Daxx Death domain-associated protein 6, Rattus norvegicus

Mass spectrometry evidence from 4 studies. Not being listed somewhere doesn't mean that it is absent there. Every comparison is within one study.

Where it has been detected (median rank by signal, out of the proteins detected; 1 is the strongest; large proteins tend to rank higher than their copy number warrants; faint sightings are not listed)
INS-1E cells	#2900 of 10000 (1 study)
heart primordium	#4000 of 7200 (1 study)
cultured neuronal cells	#3800 of 6300 (1 study)
primitive heart tube	#4700 of 7100 (1 study)

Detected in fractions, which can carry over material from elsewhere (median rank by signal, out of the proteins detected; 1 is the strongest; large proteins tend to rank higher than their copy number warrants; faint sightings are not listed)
INS-1E cells, nucleus	#1000 of 9300 (1 study)
INS-1E cells, membranes	#1600 of 9300 (1 study)

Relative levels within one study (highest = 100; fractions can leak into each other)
fractions of INS-1E cells: nucleus 100, membranes 41, whole 20, cytoplasm 8

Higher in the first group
3 days of differentiation vs undifferentiated myoblasts [membrane-enriched fraction of rat L6 myoblast cell line differentiated into myotubes]: 1.5x (n=3)
7-day myotubes vs undifferentiated myoblasts [membrane-enriched fraction of rat L6 myoblast cell line differentiated into myotubes]: 1.5x (n=3)

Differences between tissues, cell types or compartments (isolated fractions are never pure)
cytoplasm vs total lysate [Rattus norvegicus INS-1E cells]: 3.4x lower (n=3)
membrane fraction vs total lysate [Rattus norvegicus INS-1E cells]: 1.7x higher (n=3)
nucleus vs total lysate [Rattus norvegicus INS-1E cells]: 4.9x higher (n=3)